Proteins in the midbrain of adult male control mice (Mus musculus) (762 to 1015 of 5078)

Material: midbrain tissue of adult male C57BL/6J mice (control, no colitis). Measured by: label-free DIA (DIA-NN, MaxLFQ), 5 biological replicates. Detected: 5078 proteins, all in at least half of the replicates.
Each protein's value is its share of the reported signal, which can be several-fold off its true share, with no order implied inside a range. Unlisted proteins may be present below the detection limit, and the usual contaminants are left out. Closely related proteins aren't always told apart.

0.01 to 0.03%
Aarsd1; Abhd14b; Abr; Acad9; Acads; Acadvl; Aco1; Acot9; Acsbg1; Ahsa1; Alad; Aldh4a1; Ank1; Ankrd13d; Anln; Anxa2; Anxa3; Anxa7; Ap1b1.
Ap3b2; Ap3d1; Ap3m2; Apba1; Apex1; Apoe; Arcn1; Arf3/Arf1; Arf6; Arpc5l; Asns; Atcay; Atp1a1; Atp6v1g2; Bag6; Btbd17; Bub3; Camk1d; Camk2d.
Ccar2; Cdc42; Cdipt; Cdk5; Cdr2l; Cfdp1; Cfl2; Cmpk2; Cnn3; Commd2; Copa; Copb2; Copg1; Cpe; Cpsf7; Cul3; Cyb5b; Cyfip1; Cygb.
Cyth2; Dab2ip; Dbn1; Dclk1; Dctn2; Dctn3; Dctn4; Ddx1; Ddx5; Diras1; Dnpep; Dpp3; Drg2; Dtd1; Dtna; Eef1b; Eif1ax; Eif3b; Eif3d.
Eif3e; Eif3k; Eif4g1; Eif4g3; Eif6; Elavl2; Eloc; Eml1; Epdr1; Eprs1; Etfa; Fahd2a; Fbxo22; Fnbp1; Ftl1; Fubp1; G6pdx; Gabarapl2; Gatd1.
Gclc; Ggct; Gna13; Gphn; Gpt; Gpx4; Grb2; Grk2; Gsk3b; Gstk1; H2bc14/H2bc9/H2bc18/…; Hadha; Hagh; Hdgf; Hexb; Hip1r; Hnrnph2; Hnrnpl; Hnrnpm.
Hnrnpu; Hook3; Hp1bp3; HRAS; Hspa1b/Hspa1a; Hspa2; Ide; Ilf2; Isyna1; Ivd; Kcnab2; Kctd12; Klc2; Lrpprc; Macf1; Map7d1; Mark1; Mars1; Mat2b.
Mccc1; Mindy1; Mios; Mmut; Mog; Mthfd1; Nampt; Napa; Ncan; Nebl; Nfs1; Nfu1; Nmt1; Nova1; Nras; Nt5c; Osbpl2; P4hb; Pa2g4.
Pacsin2; Pdcd6ip; Pdk3; Pfas; Pgrmc1; Phactr1; Pi4ka; Pithd1; Pitpnm1; Pitpnm2; Plaa; Plec; Pls1; Pmpca; Ppfia3; Ppp2r5d; Ppp5c; Prep; Prepl.
Prkar1a; Prkar2a; Prkar2b; Prkcsh; Prmt1; Psip1; Psmb3; Psmc5; Psmd1; Psmd11; Psmd12; Psmd14; Ptbp2; Ptpn11; Uncharacterized protein C1orf198 homolog (Q8C3W1); Rab4a; Rab5b; Rabggta; Rabl6.
Ranbp1; Rap1gap; Rars1; Rdx; Rexo2; Rnh1; Rnmt; Rpl19; Rpl26; Rpl35; Rpl36; Rpl5; Rpl9; Rps14; Rps15a; Ruvbl2; Rwdd1; S100b; Scg2.
Scrn3; Sec23a; Selenbp1; Septin9; Serpina1b; Setd7; Sh3bgrl; Slc17a7; Snd1; Snx3; Sod1; Sparcl1; Sptbn2; Srgap3; Srsf7; Stard10; Stk24; Strap; Strn.
Sugt1; Sult4a1; Syncrip; Tagln; Tars1; Thop1; Tnpo1; Tnpo2; Tollip; Tpd52l2; Trim28; Tsnax; Twf1; Txnrd1; U2af2; Uba3; Uchl5; Usp9x; Vars1.
Vps26a; Vps4a; Wasf3; Wbp2; Wdr54; Xpo1; Xpo7.